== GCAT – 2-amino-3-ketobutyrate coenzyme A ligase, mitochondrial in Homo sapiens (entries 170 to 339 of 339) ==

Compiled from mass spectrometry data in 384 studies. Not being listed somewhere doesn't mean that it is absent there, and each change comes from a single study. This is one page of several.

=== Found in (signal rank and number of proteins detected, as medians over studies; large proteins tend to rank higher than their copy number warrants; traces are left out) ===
  MV4-11 cells | rank 4400 of 7400 (3 studies, 4400 to 4700)
  SNU-423 cells | rank 4200 of 6600 (1 study)
  EGI-1 cells | rank 4000 of 5800 (1 study)
  iPSC-derived midbrain dopaminergic neurons | rank 4300 of 6800 (2 studies, 4100 to 4400)
  prefrontal cortex | rank 4800 of 8500 (1 study)
  liver spheroids | rank 4000 of 5900 (1 study)
  U1 cells (Homo sapiens with Human immunodeficiency virus 1) | rank 4200 of 6400 (1 study)
  skin fibroblasts | rank 4500 of 7300 (2 studies, 3400 to 5600)
  cervical squamous cell carcinoma cells | rank 4200 of 6300 (1 study)
  OCI-Ly1 cells | rank 4700 of 7900 (1 study)
  GAMG cells | rank 4400 of 7000 (2 studies, 3800 to 5000)
  Huh7 cells (Homo sapiens with MERS coronavirus) | rank 4400 of 6900 (1 study)
  Calu-3 cells | rank 4600 of 7400 (2 studies, 4300 to 4900)
  Calu-3 cells (Homo sapiens with Severe acute respiratory syndrome coronavirus 2) | rank 4600 of 7400 (4 studies, 2400 to 4900)
  RD cells | rank 4700 of 7700 (2 studies, 3200 to 6300)
  Huh7 cells (Homo sapiens with SARS coronavirus) | rank 4300 of 6500 (1 study)
  embryonic stem cells | rank 4600 of 7200 (3 studies, 4400 to 6100)
  colorectal cancer organoids | rank 4300 of 6400 (1 study)
  midbrain organoids | rank 4300 of 6300 (1 study)
  TT cells | rank 4900 of 8100 (1 study)
  BT-20 cells | rank 4900 of 8100 (1 study)
  gastric cancer cell lines | rank 4700 of 7500 (1 study)
  Ishikawa cells | rank 4500 of 6800 (1 study)
  embryoid bodies | rank 5300 of 9500 (1 study)
  CD4+ T cells | rank 4800 of 7700 (2 studies, 4700 to 5000)
  fibroblasts | rank 4700 of 7200 (2 studies, 4600 to 4700)
  HT-29 cells | rank 5300 of 9100 (3 studies, 3200 to 6200)
  Caco-2 cells (Homo sapiens with Severe acute respiratory syndrome coronavirus 2) | rank 4800 of 7400 (1 study)
  pericytes (Homo sapiens with Human immunodeficiency virus 1 with Severe acute respiratory syndrome coronavirus 2) | rank 4500 of 6500 (1 study)
  pericytes (Homo sapiens with Severe acute respiratory syndrome coronavirus 2) | rank 4500 of 6500 (1 study)
  KYSE-270 cells | rank 5100 of 8300 (1 study)
  endothelial colony forming cells | rank 5100 of 8300 (1 study)
  QBI-293 cells | rank 4700 of 7000 (1 study)
  iPSC-derived neuronal cells | rank 5000 of 7600 (1 study)
  KM12C cells | rank 4700 of 6800 (1 study)
  OV231 cells | rank 4900 of 7200 (1 study)
  melanoma cells | rank 5000 of 7400 (1 study)
  SU.86.86 cells | rank 5200 of 7900 (1 study)
  BE(2)-C cells | rank 5000 of 7400 (1 study)
  RC-K8 cells | rank 5200 of 7800 (1 study)
  SK-N-BE(2) cells | rank 5100 of 7600 (1 study)
  SNU-C5 cells (Homo sapiens with Escherichia coli) | rank 5600 of 9100 (1 study)
  Flp-In 293 cells | rank 5200 of 7700 (1 study)
  MCF7 and T47D cells | rank 5100 of 7400 (1 study)
  NCI-H2030 cells | rank 5300 of 7900 (1 study)
  SNU-C5 cells | rank 5300 of 8000 (1 study)
  SH-SY5Y cells | rank 5700 of 9000 (4 studies, 5500 to 6400)
  MM.1S cells | rank 5500 of 8300 (1 study)
  lymphoma cell lines | rank 5800 of 9100 (1 study)
  SK-MEL-2 cells | rank 5500 of 8000 (1 study)
  HFFF-TERT fibroblasts (Homo sapiens with Human betaherpesvirus 5) | rank 5400 of 7800 (1 study)
  iPSC-derived macrophages | rank 6000 of 9100 (1 study)
  MAST109 cells | rank 5900 of 8700 (1 study)
  trophectoderm-like cells | rank 5900 of 8600 (1 study)

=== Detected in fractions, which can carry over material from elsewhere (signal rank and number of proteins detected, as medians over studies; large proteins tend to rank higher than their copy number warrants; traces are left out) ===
  HEK293T cells, mitochondria | rank 490 of 2700 (2 studies, 430 to 540)
  K562 cells, mitochondria | rank 590 of 3100 (1 study)
  SH-SY5Y cells, mitochondria | rank 780 of 3000 (1 study)
  HEK293 cells, mitochondria | rank 1100 of 4400 (2 studies, 330 to 1900)
  HEK293F cells, cytoplasm | rank 1600 of 5700 (1 study)
  IMR-90 cells, insoluble fraction | rank 1900 of 7300 (1 study)

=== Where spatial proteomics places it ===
  mitochondrion | NCI-H1975 cells, NCI-H2009 cells, Flp-In 293 cells, MRC-5 cells, fibroblasts, liver, HEK293 cells, SGBS adipocytes
  mitochondrial matrix | HCC827 cells, NCI-H322 cells, U251 cells

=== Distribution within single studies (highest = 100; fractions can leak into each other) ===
  prostate cancer cell lines 100, endometrium cancer cell lines 87, esophagus cancer cell lines 73, bone cancer cell lines 65, down to thyroid cancer cells 29
  HCC1569 cells 100, HCC1937 cells 51, HCC70 cells 45, SK-BR-3 cells 45, down to MCF7 cells 34
  HCC1419 cells 100, MDA-MB-157 cells 67, CAL-51 cells 59, T47D cells 57, down to HCC38 cells 25
  MDA-MB-453 cells 100, HCC2157 cells 72, MDA-MB-468 cells 61, SUM185PE cells 50, down to BT-549 cells 26
  hepatocytes 100, Kupffer cells 5, hepatic stellate cells 5, liver sinusoidal endothelial cells 1
  G-361 cells 100, SK-MEL-1 cells 97, A375 cells 82, RPMI-7951 cells 72, down to SK-MEL-3 cells 39
  NALM-6 cells 100, DND-41 cells 99, TALL-104 cells 99, LC4-1 cells 98, down to HPB-ALL cells 23
  COR-L24 cells 100, TT cells 37, KYSE-270 cells 26, SU.86.86 cells 24
  Jurkat cells 100, HEK293T cells 73, SK-N-AS cells 25, CAL-33 cells 18
  K562 cells 100, NCI-H1975 cells 62, LPS141 cells 42, Jurkat cells 39, down to A431 cells 7
  RKO cells 100, Jurkat cells 83, LNCaP cells 75, K562 cells 46, down to A549 cells 1
  fractions of neural stem cells: cytosol 100, whole 84, nucleus 36
  K562 cells 100, NOMO-1 cells 72, MOLM-16 cells 41
  fractions of HEK293T cells: SEC61b-positive ER membrane vesicles 100, whole 53, microsomes 36
  fractions of MDA-MB-231 cells: large extracellular vesicles 100, motile vesicles 33, small extracellular vesicles 7, blebbisomes 3

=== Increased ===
  22Rv1 prostate cancer cells vs benign RWPE-1 cells, both in MEM [human 22Rv1 prostate cancer cells vs human RWPE-1 benign prostate epithelial cells]: 1.7× (n=3)
  adipogenic differentiation (14 days) vs undifferentiated [human bone marrow-derived mesenchymal stromal cells expanded in culture]: 3.5× (n=5)
  INCB054329 vs vehicle in DSP-corrected organoids [human pluripotent stem cell-derived cardiac organoids (DM-matured) with corrected DSP gene]: 1.5× (n=4)
  rosiglitazone vs solvent control [adipocytes differentiated in culture from stromal vascular fraction cells of human subcutaneous adipose tissue]: 2.4× (n=7)
  embryoid bodies vs iPSCs [embryoid bodies differentiated from human hi12 iPSCs vs human hi12 induced pluripotent stem cells]: 1.5× (n=3)
  embryoid body differentiation vs undifferentiated stem cells [embryoid bodies differentiated from human HS980 embryonic stem cells vs human HS980 embryonic stem cells]: 1.3× (n=3)
  STIL vs FOXJ1-negative epithelium [laser-microdissected epithelial cells from human fallopian tube lesions and high-grade serous carcinoma]: 2.5× (n=8)
  TM9SF2 knockdown vs non-targeting shRNA control [human H460 lung cancer cells]: 1.5× (n=3)
  gefitinib-resistant HCC827/GR vs parental HCC827 [human HCC827 lung adenocarcinoma cells]: 2.2× (n=3)
  auranofin vs untreated control [human HCT116 colorectal carcinoma cells]: 2.3× (n=3)
  day 11 vs day 7 of culture [human hematopoietic stem cells cultured ex vivo]: 4.1× (n=4)
  venetoclax-azacitidine resistant subline vs parental [human HL-60 acute myeloid leukemia cells]: 1.7× (n=4)
  DMAG-17 (3 days) vs untreated [proliferative early-passage human IMR90 lung fibroblasts]: 1.6× (n=3)
  serum starvation (0.01% FBS, 1 day) vs complete medium [proliferative early-passage human IMR90 lung fibroblasts]: 1.9× (n=3)
  induced hepatocytes vs iPSCs, both control [induced hepatocytes differentiated from human iPSCs in culture vs human induced pluripotent stem cells]: 1.8× (n=5)
  day 2 vs day 0 of neuronal differentiation [H9 human embryonic stem cells differentiating into induced neurons by NGN2 induction]: 1.4× (n=2)
  day 4 vs day 0 of neuronal differentiation [H9 human embryonic stem cells differentiating into induced neurons by NGN2 induction]: 1.3× (n=2)
  day 6 vs day 0 of neuronal differentiation [H9 human embryonic stem cells differentiating into induced neurons by NGN2 induction]: 1.3× (n=2)
  day 8 vs day 0 of neuronal differentiation [H9 human embryonic stem cells differentiating into induced neurons by NGN2 induction]: 1.4× (n=2); this study has 2 more such comparisons
  iPSC 201B7 vs parental dermal fibroblasts [human induced pluripotent stem cells 201B7 vs human dermal fibroblasts HDF1388 in culture]: 4.5× (n=3)
  day 60 vs day 5 of maturation, wild type [human iPSC-derived cardiomyocytes]: 3.5× (n=3)
  day 60 vs day 5 of maturation, cTnC D65A mutant [human iPSC-derived cardiomyocytes]: 4.6× (n=3)
  day 3 of neuronal differentiation vs undifferentiated iPSCs [human KOLF2.1J iPSCs differentiated into neurons in culture]: 2× (n=5)
  day 7 of neuronal differentiation vs undifferentiated iPSCs [human KOLF2.1J iPSCs differentiated into neurons in culture]: 2× (n=5)
  day 10 of neuronal differentiation vs undifferentiated iPSCs [human KOLF2.1J iPSCs differentiated into neurons in culture]: 1.5× (n=5)
  day 5 vs day 0 of doxycycline-induced NGN3 differentiation [human NGN3-inducible iPSC-derived neurons (NGN3m line) differentiated in culture]: 1.7× (n=3)
  day 9 of differentiation vs day 0 iPSCs [human Ff-I01 iPSCs differentiated into hepatocyte-like cells in 2D culture]: 1.5× (n=3)
  day 11 of differentiation vs day 0 iPSCs [human Ff-I01 iPSCs differentiated into hepatocyte-like cells in 2D culture]: 1.9× (n=3)
  day 13 of differentiation vs day 0 iPSCs [human Ff-I01 iPSCs differentiated into hepatocyte-like cells in 2D culture]: 4.8× (n=3)
  day 17 of differentiation vs day 0 iPSCs [human Ff-I01 iPSCs differentiated into hepatocyte-like cells in 2D culture]: 7.3× (n=2)
  day 21 of differentiation vs day 0 iPSCs [human Ff-I01 iPSCs differentiated into hepatocyte-like cells in 2D culture]: 2.9× (n=3)
  LIN28A overexpression vs empty vector [human K562 cells stably transduced with a lentiviral vector]: 1.3× (n=3)
  LNCaP prostate cancer cells vs benign RWPE-1 cells, both in MEM [human LNCaP prostate cancer cells vs human RWPE-1 benign prostate epithelial cells]: 1.9× (n=3)
  STARD7 shRNA knockdown vs control shRNA [human MCF7 breast cancer cells]: 1.9× (n=3)
  tamoxifen-resistant (TAMR) vs parental, both serum-starved and unstimulated [human MCF7 breast cancer cells]: 1.9× (n=3)
  tamoxifen-resistant (TAMR) cells with 4-hydroxytamoxifen vs parental cells in normal medium [human MCF7 breast cancer cells]: 1.9× (n=3)
  palbociclib (7 days) vs DMSO, in serum-containing medium [human MDA-MB-231 breast cancer cells]: 1.5× (n=2)
  palbociclib (7 days) vs DMSO, serum-free medium for the last 24 h [human MDA-MB-231 breast cancer cells]: 1.4× (n=3)
  EZH2 inhibitor vs DMSO [human OCI-Ly18 diffuse large B cell lymphoma cells]: 2.5× (n=4)
  DOT1L inhibitor plus EZH2 inhibitor vs DMSO [human OCI-Ly18 diffuse large B cell lymphoma cells]: 2.3× (n=4)
  5 uM brequinar (24 h) vs DMSO [human PaTu-8988T pancreatic cancer cells]: 1.4× (n=3)
  day 8 vs day 0 of neuronal induction, 2D culture [human ReNcell neural stem cells differentiated into neurons]: 1.5× (n=2)
  day 18 vs day 0 of neuronal induction, 2D culture [human ReNcell neural stem cells differentiated into neurons]: 2.1× (n=2)
  day 3 vs day 0 of neuronal induction, 3D culture [human ReNcell neural stem cells differentiated into neurons]: 1.6× (n=2)
  day 8 vs day 0 of neuronal induction, 3D culture [human ReNcell neural stem cells differentiated into neurons]: 1.7× (n=2)
  day 18 vs day 0 of neuronal induction, 3D culture [human ReNcell neural stem cells differentiated into neurons]: 1.5× (n=2)
  DON vs untreated [human U937 promonocytic cells]: 1.3× (n=3)
  DON plus prostratin vs untreated [human U937 promonocytic cells]: 1.4× (n=3)

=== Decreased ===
  CR-1-31-B (10 nM, 36 h) vs DMSO [human A375 melanoma cells]: 1.7× (n=4)
  CR-1-31-B (10 nM, 36 h) vs DMSO [BRAF-inhibitor-resistant human A375R melanoma cells selected with PLX4032]: 1.7× (n=4)
  osteogenic induction for 14 days vs growth medium (day 0), mock control cells [human ASC/TERT1 adipose-derived mesenchymal stem cells carrying an empty vector]: 1.8× (n=3)
  1% O2 vs 20% O2 for 7 days [primary human coronary artery endothelial cells cultured for 7 days]: quantified only in 20% O2 (n=5)
  covalent PIN1 inhibitor CL41 vs DMSO [cultured human cells]: 1.7× (n=2)
  covalent PIN1 inhibitor CL71 vs DMSO [cultured human cells]: 1.7× (n=2)
  cysteine vs untreated [human cultured cells]: 2.3× (n=3)
  neoplastic parenchyma vs histologically healthy acinar parenchyma [microdissected parenchymal regions of pancreas from pancreatic ductal adenocarcinoma patients]: 9× (n=9)
  indisulam (24 h) vs DMSO [human HCT116 cells]: 1.6× (n=6)
  chronic heat stress 39 °C for 4 days vs 37 °C, Hsp90α knockout [human HEK293T cells]: 1.7× (n=3)
  chronic heat stress 39 °C for 4 days vs 37 °C, Hsp90β knockout [human HEK293T cells]: 1.7× (n=3)
  LYSET knockout vs wild type [lysosomes purified from human HEK293T cells]: 13× (n=3)
  elesclomol with CuCl2 vs vehicle (DMSO) [human HT-1080 fibrosarcoma cells]: 1.7× (n=3)
  PHD2 and GSTP1 double knockout vs control [human HT29 colorectal cancer cells]: 1.7× (n=3)
  day 7 vs day 0 of differentiation [human imBMEP-A immortalized bone marrow erythroid progenitor cells]: 2.4× (n=8)
  JC polyomavirus infection (day 14) vs mock infection [small extracellular vesicles from the supernatant of human iPSC-derived astrocytes]: 2.7× (n=4)
  passage 0 vs day 17 of differentiation [human induced pluripotent stem cells differentiated into keratinocytes in culture]: 1.5× (n=5)
  1000 nM PTN vs untreated [human iPSC-derived microglia-like cells]: 1.6× (n=4)
  day 4 of differentiation vs day 0 iPSCs [human Ff-I01 iPSCs differentiated into hepatocyte-like cells in 2D culture]: 1.9× (n=2)
  chronic BRAF-inhibitor resistant vs parental, both DMSO-treated [human K029A melanoma cells]: 2.8× (n=3)
  hepatocellular carcinoma tumor vs adjacent non-tumor tissue [liver tissue from patients with hepatocellular carcinoma]: 5.5× (n=124)
  lymphocyte-rich hepatocellular carcinoma vs adjacent normal tissue [formalin-fixed paraffin-embedded liver tissue from patients with hepatocellular carcinoma]: 2.6× (n=13)
  hepatocellular carcinoma tumor vs adjacent non-tumorous liver [immune cell-depleted cell pellets (tumor, hepatocyte and stromal cells) from liver tissue of patients with hepatocellular carcinoma]: 2.5× (n=29)
  acinar cell carcinoma vs normal [formalin-fixed paraffin-embedded pancreas tissue from people]: 5.3× (n=9)
  pancreatic ductal adenocarcinoma vs normal [formalin-fixed paraffin-embedded pancreas tissue from people]: quantified only in normal (n=9)
  STAU1 knockdown vs control [human RD embryonal rhabdomyosarcoma cells]: 3.9× (n=3)
  48 h after enzymatic dissociation vs undissociated monolayer [human induced pluripotent stem cell-derived retinal pigment epithelium monolayers]: 1.5× (n=3)
  10 µM TCBPA vs DMSO (4 days) [in vitro differentiated human SGBS adipocytes]: 2× (n=4)
  rosiglitazone vs DMSO (8 days) [in vitro differentiated human SGBS adipocytes]: 1.6× (n=3)
  10 µM TBBPA vs DMSO (8 days) [in vitro differentiated human SGBS adipocytes]: 1.9× (n=4)
  4 days vs 0 min of differentiation [human pluripotent stem cells differentiating into cerebral organoids]: 1.4× (n=4)
  temozolomide for 6 days vs untreated [human U251 glioblastoma cells under continuous temozolomide treatment]: 1.5× (n=5)

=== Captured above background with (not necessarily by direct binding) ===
  COA7-Flag pull-down vs wild-type control, Triton X-100 [anti-FLAG pull-downs from human cultured cells]: 4.1× (n=3)
  NDUFA9 pull-down vs mitochondrial-targeted control, empty vector, DMSO [streptavidin pull-downs of mitochondrial fractions from human cultured cells expressing TurboID (BF) fusions]: 3.6× (n=3)
  GlcNAz labeling vs no GlcNAz [GlcNAz click-chemistry pull-downs from human HEK293T cells]: 8.8× (n=3)
  anti-TOMM20 antibody vs control IgG [antibody-guided proximity-labeling pull-downs from human HEK293T cells]: 5.9× (n=3)
  BirA*-PHF21A pull-down vs BirA*-NLS [streptavidin pull-downs from human HEK293T cells transiently expressing BirA* fusion proteins]: 2.9× (n=3)

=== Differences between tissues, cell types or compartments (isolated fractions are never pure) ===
  nuclear fraction vs cytoplasmic fraction [Homo sapiens HEK293F cells]: quantified only in cytoplasm input (n=4)
  hepatic stellate cells vs hepatocytes [Homo sapiens]: 20× lower (n=3)
  left atrium vs left ventricle [human heart tissue biopsies from patients undergoing mitral valve surgery]: 2.9× lower (n=3)
  liver sinusoidal endothelial cells vs hepatocytes [Homo sapiens]: 200× lower (n=3)
  MoVes vs small EVs [extracellular vesicles from human MDA-MB-231 breast cancer cells]: 5.2× higher (n=3)
  nucleus vs whole cell input [human neural stem cells]: 2.3× lower (n=4)
  nucleus vs cytosol [human neural stem cells]: 2.7× lower (n=4)
  ductal organoids vs exocrine tissue [Homo sapiens]: quantified only in Ductal organoids (n=2)